Gprc5c – G-protein coupled receptor family C group 5 member C in Mus musculus

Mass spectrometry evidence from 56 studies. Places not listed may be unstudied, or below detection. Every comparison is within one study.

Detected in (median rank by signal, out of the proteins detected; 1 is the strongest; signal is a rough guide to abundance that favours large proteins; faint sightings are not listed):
  kidney tubules; no. 970 of 6100 (2 studies, 840 to 1100)
  mIMCD3 cells; no. 1300 of 5400 (1 study)
  urine; no. 740 of 1300 (2 studies, 300 to 1200)
  hepatoma cells; no. 2100 of 8600 (1 study)
  podocytes; no. 2200 of 7400 (1 study)
  neural stem cells; no. 1600 of 3100 (1 study)
  saliva; no. 1600 of 2700 (1 study)
  Hepa 1-6 cells; no. 2800 of 7800 (1 study)
  mesangial cells; no. 1900 of 3500 (1 study)
  morula; no. 1800 of 3300 (1 study)
  kidney; no. 2500 of 5900 (15 studies, middle half 2300 to 2900)
  glomerulus; no. 3000 of 6100 (3 studies, 2300 to 3700)
  kidney glomerulus; no. 3800 of 8800 (1 study)
  AML12 cells; no. 3200 of 5800 (2 studies, 2600 to 3800)
  kidney medullary cells; no. 2800 of 4200 (1 study)
  glomeruli; no. 4300 of 9700 (1 study)
  MIN6 cells; no. 4000 of 8300 (1 study)
  hepatocytes; no. 3700 of 7100 (2 studies, 3100 to 4300)
  embryo; no. 3700 of 5700 (1 study)
  pancreatic epithelial cells; no. 3700 of 5400 (1 study)
  small cell lung cancer cells; no. 3800 of 5700 (1 study)
  liver; no. 4400 of 6600 (15 studies, middle half 3700 to 5100)

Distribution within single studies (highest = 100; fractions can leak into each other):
  mesangial cells 100, podocytes 20
  kidney 100, liver 21, brain 16
  kidney 100, liver 24, brain 15
  kidney 100, liver 59, skeletal muscle 37, subcutaneous white adipose tissue 27

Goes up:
  mouse embryonic stem cell-derived gastruloids; 48 h vs 0 h: quantified only in 48 h (n=3)
  liver of mice; CDAHFD vs regular chow: 1.7× (n=6)
  livers of adult female mice after 24 h fasting; hepatocyte Tsc1 knockout with RagA GTP vs wild type: 1.5× (n=4)
  cytoplasmic fraction of livers from 3-month-old C57BL/6 mice; hepatocyte-specific Atg7 knockout vs control: 7.9×
  pancreatic islets of female mice; beta-cell Vps41 knockout vs floxed control: 2.4× (n=3)

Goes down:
  membrane fraction of bone marrow cells from INR leukemic mice cultured ex vivo; methyl beta-cyclodextrin (6 h) vs vehicle: 1.7× (n=3)
  membrane fraction of bone marrow cells from INR leukemic mice cultured ex vivo; methyl beta-cyclodextrin (24 h) vs vehicle: 2.3× (n=3)
  C2C12 mouse myotubes; T-cadherin siRNA vs control siRNA: 1.6× (n=4)
  oocyte-like cells (mini-oocytes) induced in culture from mouse embryonic stem cells vs fully grown oocytes collected from ovaries of mice; 4F mini-oocytes (day 21) vs in vivo fully grown oocytes: 3.1× (n=3)
  neural stem cells differentiated in culture from mouse E14 embryonic stem cells; Mettl9 knockout vs wild type: 1.7× (n=3)

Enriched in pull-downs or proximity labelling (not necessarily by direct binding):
  ChIP pull-downs of crosslinked chromatin from mouse liver; TRF2 ChIP vs IgG ChIP: quantified only in TRF2 ChIP (n=4)

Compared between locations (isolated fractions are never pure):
  Mus musculus; abscess interface vs cortex, 10 days post infection: quantified only in Cortex 10 dpi (n=2)
  FACS-sorted cells from mouse embryonic stem cell-derived gastruloids; RFP-positive vs reporter-negative cells: quantified only in RFP-positive (n=3)
  Mus musculus; kidney vs brain: 6.2× higher (n=2)
  Mus musculus; kidney vs brain: 6.7× higher (n=2)
  Mus musculus; mesangial cells vs endothelial cells: quantified only in mesangial (n=5)